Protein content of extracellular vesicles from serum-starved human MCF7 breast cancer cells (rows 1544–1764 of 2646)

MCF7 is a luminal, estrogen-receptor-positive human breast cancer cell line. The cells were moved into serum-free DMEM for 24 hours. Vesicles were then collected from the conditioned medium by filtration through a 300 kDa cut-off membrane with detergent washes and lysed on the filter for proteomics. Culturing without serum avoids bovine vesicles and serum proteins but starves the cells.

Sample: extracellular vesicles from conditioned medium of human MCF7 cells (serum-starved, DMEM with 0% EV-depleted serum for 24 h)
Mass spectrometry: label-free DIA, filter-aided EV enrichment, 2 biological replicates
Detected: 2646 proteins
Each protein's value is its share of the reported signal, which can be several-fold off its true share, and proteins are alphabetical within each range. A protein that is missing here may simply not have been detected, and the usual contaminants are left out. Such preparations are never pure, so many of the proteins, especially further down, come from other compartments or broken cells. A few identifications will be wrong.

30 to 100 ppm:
AARSD1 (Alanyl-tRNA editing protein Aarsd1): usual location: cytoplasm; ABCF3 (ATP-binding cassette sub-family F member 3); ABR (Active breakpoint cluster region-related protein): usual location: cell projection and dendritic spine; ABRAXAS2 (BRISC complex subunit Abraxas 2): usual location: cytoplasm and nucleus; ADAM17 (Disintegrin and metalloproteinase domain-containing protein 17): usual location: cell membrane; ADAR (Double-stranded RNA-specific adenosine deaminase): usual location: cytoplasm and nucleus; AK2 (Adenylate kinase 2, mitochondrial): usual location: mitochondrion; AKT2 (RAC-beta serine/threonine-protein kinase): usual location: cytoplasm and nucleus; ALOX5AP (Arachidonate 5-lipoxygenase-activating protein): usual location: nucleus and endoplasmic reticulum; AMIGO2 (Amphoterin-induced protein 2): usual location: cell membrane and nucleus; AMPD2 (AMP deaminase 2); ANLN (Anillin): usual location: nucleus and cytoplasm; AP1G2 (AP-1 complex subunit gamma-like 2): usual location: Golgi and cytoplasmic vesicle membrane; AQR (RNA helicase aquarius): usual location: nucleus and nucleoplasm; ARF5 (ADP-ribosylation factor 5): usual location: Golgi and cytoplasm; ASCC3 (Activating signal cointegrator 1 complex subunit 3): usual location: nucleus and cytoplasm; ATG3 (Ubiquitin-like-conjugating enzyme ATG3): usual location: cytoplasm; BAIAP2 (BAR/IMD domain-containing adapter protein 2): usual location: cytoplasm and membrane; BANF1 (Barrier-to-autointegration factor): usual location: nucleus and chromosome; BAX (Apoptosis regulator BAX): usual location: mitochondrion and cytoplasm; BCAS2 (Pre-mRNA-splicing factor SPF27): usual location: nucleus and nucleolus; BRD10 (Uncharacterized bromodomain-containing protein 10): usual location: nucleus; BUD31 (Protein BUD31 homolog): usual location: nucleus; BYSL (Bystin): usual location: cytoplasm and nucleus; BZW2 (eIF5-mimic protein 1): usual location: cytoplasm; CAB39 (Calcium-binding protein 39): usual location: cytoplasm; CAPG (Macrophage-capping protein): usual location: nucleus and cytoplasm.
CAPN7 (Calpain-7): usual location: nucleus; CCDC22 (Coiled-coil domain-containing protein 22): usual location: endosome and cytoplasm; CDC27 (Cell division cycle protein 27 homolog): usual location: nucleus and cytoplasm; CDC42BPB (Serine/threonine-protein kinase MRCK beta): usual location: cytoplasm and cell membrane; CDC5L (Cell division cycle 5-like protein): usual location: nucleus and cytoplasm; CEACAM5 (Cell adhesion molecule CEACAM5): usual location: cell membrane and apical cell membrane; CHMP1B (Charged multivesicular body protein 1b): usual location: cytoplasm and cytosol; CIT (Citron Rho-interacting kinase): usual location: cytoplasm; CKAP5 (Cytoskeleton-associated protein 5): usual location: cytoplasm and cytoskeleton; CKMT1A (Creatine kinase U-type, mitochondrial): usual location: mitochondrion; CLSTN1 (Calsyntenin-1): usual location: postsynaptic cell membrane and endoplasmic reticulum; CNOT2 (CCR4-NOT transcription complex subunit 2): usual location: cytoplasm and nucleus; COPS5 (COP9 signalosome complex subunit 5): usual location: cytoplasm and cytosol; COPS7A (COP9 signalosome complex subunit 7a): usual location: cytoplasm and nucleus; CPNE1 (Copine-1): usual location: nucleus and cytoplasm; CUL4A (Cullin-4A); CUL4B (Cullin-4B): usual location: cytoplasm and nucleus; DCK (Deoxycytidine kinase): usual location: nucleus; DDOST (Dolichyl-diphosphooligosaccharide--protein glycosyltransferase 48 kDa subunit): usual location: endoplasmic reticulum; DDX20 (Probable ATP-dependent RNA helicase DDX20): usual location: cytoplasm and nucleus; DNAH8 (Dynein axonemal heavy chain 8): usual location: cytoplasm and cytoskeleton; DNAJA1 (DnaJ homolog subfamily A member 1): usual location: membrane and cytoplasm; DPF2 (Zinc finger protein ubi-d4): usual location: nucleus and cytoplasm; EEA1 (Early endosome antigen 1): usual location: cytoplasm and early endosome membrane; EFHD2 (EF-hand domain-containing protein D2): usual location: membrane raft; EIF2B2 (Translation initiation factor eIF2B subunit beta): usual location: cytoplasm and cytosol; EIF2B4 (Translation initiation factor eIF2B subunit delta): usual location: cytoplasm and cytosol.
EIF3M (Eukaryotic translation initiation factor 3 subunit M): usual location: cytoplasm; ELP3 (Elongator complex protein 3): usual location: cytoplasm and nucleus; EMG1 (Ribosomal RNA small subunit methyltransferase NEP1): usual location: nucleus and nucleolus; EML2 (Echinoderm microtubule-associated protein-like 2): usual location: cytoplasm and cytoskeleton; EPS15L1 (Epidermal growth factor receptor substrate 15-like 1): usual location: cell membrane and nucleus; EVPL (Envoplakin): usual location: cell junction and desmosome; EXOC4 (Exocyst complex component 4): usual location: midbody and midbody ring; FAM50A (Protein FAM50A): usual location: nucleus; FIP1L1 (Pre-mRNA 3'-end-processing factor FIP1): usual location: nucleus; FKBP15 (FK506-binding protein 15): usual location: cytoplasm and cell projection; FXR2 (RNA-binding protein FXR2): usual location: cytoplasm and cytoplasmic ribonucleoprotein granule; GAR1 (H/ACA ribonucleoprotein complex subunit 1): usual location: nucleus and nucleolus; GATAD2A (Transcriptional repressor p66-alpha): usual location: nucleus and chromosome; GCLC (Glutamate--cysteine ligase catalytic subunit); GDPD3 (Lysophospholipase D GDPD3): usual location: membrane and cytoplasm; GEMIN4 (Gem-associated protein 4): usual location: cytoplasm and nucleus; GLG1 (Golgi apparatus protein 1): usual location: Golgi and cytoplasm; GLTP (Glycolipid transfer protein): usual location: cytoplasm; GOLGA3 (Golgin subfamily A member 3): usual location: cytoplasm and Golgi; GOT1 (Aspartate aminotransferase, cytoplasmic): usual location: cytoplasm; GSK3A (Glycogen synthase kinase-3 alpha); GSR (Glutathione reductase, mitochondrial): usual location: mitochondrion and cytoplasm; GTF3C1 (General transcription factor 3C polypeptide 1): usual location: nucleus; GTF3C2 (General transcription factor 3C polypeptide 2): usual location: nucleus; HDGFL2 (Hepatoma-derived growth factor-related protein 2): usual location: nucleus and cytoplasm; HIP1 (Huntingtin-interacting protein 1): usual location: cytoplasm and nucleus; HLA-A (HLA class I histocompatibility antigen, A alpha chain): usual location: cell membrane and endoplasmic reticulum.
HLA-C (HLA class I histocompatibility antigen, C alpha chain): usual location: cell membrane and endoplasmic reticulum; HS3ST3B1/HS3ST3A1 (Heparan sulfate glucosamine 3-O-sulfotransferase 3B1): usual location: Golgi; HSPA14 (Heat shock 70 kDa protein 14): usual location: cytoplasm and cytosol; IGFBP4 (Insulin-like growth factor-binding protein 4): usual location: secreted; IGSF1 (Immunoglobulin superfamily member 1): usual location: membrane and secreted; INF2 (Inverted formin-2): usual location: cytoplasm and perinuclear region; IPO7 (Importin-7): usual location: cytoplasm and nucleus; IRF2BPL (Probable E3 ubiquitin-protein ligase IRF2BPL): usual location: nucleus; ITGB2 (Integrin beta-2): usual location: cell membrane and membrane raft; IWS1 (Protein IWS1 homolog): usual location: nucleus; KIF2A (Kinesin-like protein KIF2A): usual location: cytoplasm and cytoskeleton; KPNA1 (Importin subunit alpha-5): usual location: cytoplasm and nucleus; KPNA6 (Importin subunit alpha-7); LAD1 (Ladinin-1): usual location: secreted and extracellular space; LAMP2 (Lysosome-associated membrane glycoprotein 2): usual location: lysosome and endosome membrane; LCMT1 (Leucine carboxyl methyltransferase 1); LEO1 (RNA polymerase-associated protein LEO1): usual location: nucleus; LRATD2 (Protein LRATD2); LRRC59 (Leucine-rich repeat-containing protein 59): usual location: microsome membrane and endoplasmic reticulum; MAGED2 (Melanoma-associated antigen D2); MAP4K4/MINK1 (Mitogen-activated protein kinase kinase kinase kinase 4): usual location: cytoplasm; MAP7 (Ensconsin): usual location: cytoplasm and perinuclear region; MARK2 (Serine/threonine-protein kinase MARK2): usual location: cell membrane and cytoplasm; MORF4L1 (Mortality factor 4-like protein 1): usual location: nucleus; MYH10 (Myosin-10): usual location: cell projection and lamellipodium; MYO18A (Unconventional myosin-XVIIIa): usual location: Golgi and cytoplasm; MYO1D (Unconventional myosin-Id): usual location: cytoplasm and perikaryon.
MYO6 (Unconventional myosin-VI): usual location: Golgi and nucleus; NAA10 (N-alpha-acetyltransferase 10): usual location: cytoplasm and nucleus; NAA25 (N-alpha-acetyltransferase 25, NatB auxiliary subunit): usual location: cytoplasm; NADSYN1 (Glutamine-dependent NAD(+) synthetase); NAGA (Alpha-N-acetylgalactosaminidase): usual location: lysosome; NAP1L1 (Nucleosome assembly protein 1-like 1): usual location: nucleus and melanosome; NBN (Nibrin): usual location: nucleus and chromosome; NCBP3 (Nuclear cap-binding protein subunit 3): usual location: nucleus and cytoplasm; NECAP1 (Adaptin ear-binding coat-associated protein 1): usual location: cytoplasmic vesicle and clathrin-coated vesicle membrane; NELFA (Negative elongation factor A): usual location: nucleus; NHLRC2 (NHL repeat-containing protein 2): usual location: cytoplasm and cytosol; NTMT1 (N-terminal Xaa-Pro-Lys N-methyltransferase 1): usual location: nucleus; NUDCD2 (NudC domain-containing protein 2): usual location: chromosome and centromere; NUDT3 (Diphosphoinositol polyphosphate phosphohydrolase 1): usual location: cytoplasm and nucleus; NUMA1 (Nuclear mitotic apparatus protein 1): usual location: nucleus and nucleoplasm; NXT2/NXT1 (NTF2-related export protein 2): usual location: nucleus and cytoplasm; PAAF1 (Proteasomal ATPase-associated factor 1); PANK4 (4'-phosphopantetheine phosphatase): usual location: cytoplasm; PC (Pyruvate carboxylase, mitochondrial): usual location: mitochondrion; PDLIM5 (PDZ and LIM domain protein 5): usual location: postsynaptic density and presynapse; PDXDC1 (Pyridoxal-dependent decarboxylase domain-containing protein 1); PELP1 (Proline-, glutamic acid- and leucine-rich protein 1): usual location: nucleus and nucleolus; PGLYRP1 (Peptidoglycan recognition protein 1): usual location: secreted and cytoplasmic granule; PGM1 (Phosphoglucomutase-1): usual location: cytoplasm; PIP4K2C (Phosphatidylinositol 5-phosphate 4-kinase type-2 gamma): usual location: endoplasmic reticulum and cytoplasm; PLCB3 (1-phosphatidylinositol 4,5-bisphosphate phosphodiesterase beta-3): usual location: cytoplasm and membrane; PMVK (Phosphomevalonate kinase): usual location: cytoplasm and cytosol.
PNP (Purine nucleoside phosphorylase): usual location: cytoplasm; POLD3 (DNA polymerase delta subunit 3): usual location: cytoplasm and nucleus; POLR2G (DNA-directed RNA polymerase II subunit RPB7): usual location: nucleus; POR (NADPH--cytochrome P450 reductase): usual location: endoplasmic reticulum; PRDX5 (Peroxiredoxin-5, mitochondrial): usual location: mitochondrion and cytoplasm; PREX1 (Phosphatidylinositol 3,4,5-trisphosphate-dependent Rac exchanger 1 protein): usual location: cytoplasm and cytosol; PRKAA1 (5'-AMP-activated protein kinase catalytic subunit alpha-1): usual location: cytoplasm and nucleus; PRPS2 (Ribose-phosphate pyrophosphokinase 2); PRRC2C (Protein PRRC2C): usual location: cytoplasm and stress granule; PSMB3 (Proteasome subunit beta type-3): usual location: cytoplasm and nucleus; PTPN1 (Tyrosine-protein phosphatase non-receptor type 1): usual location: endoplasmic reticulum; PTPN23 (Tyrosine-protein phosphatase non-receptor type 23): usual location: nucleus and cytoplasm; PTPN6 (Tyrosine-protein phosphatase non-receptor type 6): usual location: cytoplasm and nucleus; PYCARD (Apoptosis-associated speck-like protein containing a CARD): usual location: cytoplasm and inflammasome; QPCT (Glutaminyl-peptide cyclotransferase): usual location: secreted; RAB13 (Ras-related protein Rab-13): usual location: cell membrane and cytoplasmic vesicle membrane; RAB27B (Ras-related protein Rab-27B): usual location: membrane and late endosome; RAD21 (Double-strand-break repair protein rad21 homolog): usual location: nucleus and chromosome; RALB (Ras-related protein Ral-B): usual location: cell membrane and midbody; RBBP5 (Retinoblastoma-binding protein 5): usual location: nucleus; RBM10 (RNA-binding protein 10): usual location: nucleus; RFC5 (Replication factor C subunit 5): usual location: nucleus; RHOA (Transforming protein RhoA): usual location: cell membrane and cytoplasm; RIDA (2-iminobutanoate/2-iminopropanoate deaminase): usual location: cytoplasm and nucleus; RMDN1 (Regulator of microtubule dynamics protein 1): usual location: cytoplasm and cytoskeleton; ROBO1 (Roundabout homolog 1): usual location: cell membrane and cell projection; RPP25 (Ribonuclease P protein subunit p25): usual location: nucleus and nucleolus.
RSU1 (Ras suppressor protein 1); SCAMP3 (Secretory carrier-associated membrane protein 3): usual location: membrane; SCRN1 (Secernin-1): usual location: cytoplasm; SEC16A (Protein transport protein Sec16A): usual location: endoplasmic reticulum and Golgi; SF3A2 (Splicing factor 3A subunit 2): usual location: nucleus; SF3B4 (Splicing factor 3B subunit 4): usual location: nucleus; SHMT2 (Serine hydroxymethyltransferase, mitochondrial): usual location: mitochondrion and cytoplasm; SKIC3 (Superkiller complex protein 3): usual location: cytoplasm and nucleus; SLC38A2 (Sodium-coupled neutral amino acid symporter 2): usual location: cell membrane; SLC7A2 (Cationic amino acid transporter 2): usual location: cell membrane; SMN1 (Survival motor neuron protein): usual location: nucleus and gem; SNTB2 (Beta-2-syntrophin): usual location: membrane and cytoplasmic vesicle; SNU13 (NHP2-like protein 1): usual location: nucleus and nucleolus; SNX1 (Sorting nexin-1): usual location: endosome membrane and Golgi; SNX17 (Sorting nexin-17): usual location: cytoplasm and early endosome; SRSF5 (Serine/arginine-rich splicing factor 5): usual location: nucleus; SRSF9 (Serine/arginine-rich splicing factor 9): usual location: nucleus; ST14 (Suppressor of tumorigenicity 14 protein): usual location: membrane; STK24 (Serine/threonine-protein kinase 24): usual location: cytoplasm and nucleus; STK38 (Serine/threonine-protein kinase 38): usual location: nucleus and cytoplasm; TAOK3 (Serine/threonine-protein kinase TAO3): usual location: cytoplasm and cell membrane; TBCD (Tubulin-specific chaperone D): usual location: cell junction and tight junction; TBL1XR1 (F-box-like/WD repeat-containing protein TBL1XR1): usual location: nucleus; TCERG1 (Transcription elongation regulator 1): usual location: nucleus; TIA1 (Cytotoxic granule associated RNA binding protein TIA1): usual location: nucleus and cytoplasm; TIGAR (Fructose-2,6-bisphosphatase TIGAR): usual location: cytoplasm and nucleus; TK1 (Thymidine kinase, cytosolic): usual location: cytoplasm.
TLE3 (Transducin-like enhancer protein 3): usual location: nucleus; TLK2 (Serine/threonine-protein kinase tousled-like 2): usual location: nucleus and nucleoplasm; TMA7B/TMA7 (Translation machinery-associated protein 7B); TMOD3 (Tropomodulin-3): usual location: cytoplasm and cytoskeleton; TNPO3 (Transportin-3): usual location: nucleus and cytoplasm; TOLLIP (Toll-interacting protein): usual location: cytoplasm and endosome; TRAPPC2L (Trafficking protein particle complex subunit 2-like protein): usual location: cytoplasm and perinuclear region; TRAPPC4 (Trafficking protein particle complex subunit 4): usual location: postsynaptic cell membrane and Golgi; TREX2 (Three prime repair exonuclease 2): usual location: nucleus; TRMT112 (Multifunctional methyltransferase subunit TRM112-like protein): usual location: nucleus and nucleoplasm; TRMT6 (tRNA (adenine(58)-N(1))-methyltransferase non-catalytic subunit TRM6): usual location: nucleus; TRNT1 (CCA tRNA nucleotidyltransferase 1, mitochondrial): usual location: mitochondrion and cytoplasm; TSKU (Tsukushi): usual location: secreted; UAP1L1 (UDP-N-acetylhexosamine pyrophosphorylase-like protein 1); UBA3 (NEDD8-activating enzyme E1 catalytic subunit); UBE2E1/UBE2E3/UBE2E2 (Ubiquitin-conjugating enzyme E2 E1): usual location: nucleus; UBR5 (E3 ubiquitin-protein ligase UBR5): usual location: nucleus and cytoplasm; UBTF (Nucleolar transcription factor 1): usual location: nucleus and nucleolus; UCK2 (Uridine-cytidine kinase 2); UMPS (Uridine 5'-monophosphate synthase); USO1 (General vesicular transport factor p115): usual location: cytoplasm and cytosol; USP9X (Ubiquitin carboxyl-terminal hydrolase 9X): usual location: cytoplasm and cytosol; VAPA (Vesicle-associated membrane protein-associated protein A): usual location: endoplasmic reticulum and cell membrane; VAV2 (Guanine nucleotide exchange factor VAV2); VDAC2 (Non-selective voltage-gated ion channel VDAC2): usual location: mitochondrion and membrane; VPS16 (Vacuolar protein sorting-associated protein 16 homolog): usual location: late endosome membrane and lysosome; VPS18 (Vacuolar protein sorting-associated protein 18 homolog): usual location: late endosome membrane and lysosome.
VPS45 (Vacuolar protein sorting-associated protein 45): usual location: Golgi and endosome membrane; WBP11 (WW domain-binding protein 11): usual location: nucleus and cytoplasm; WDR4 (tRNA (guanine-N(7)-)-methyltransferase non-catalytic subunit WDR4): usual location: nucleus and chromosome; YLPM1 (YLP motif-containing protein 1): usual location: nucleus; YY1 (Transcriptional repressor protein YY1): usual location: nucleus.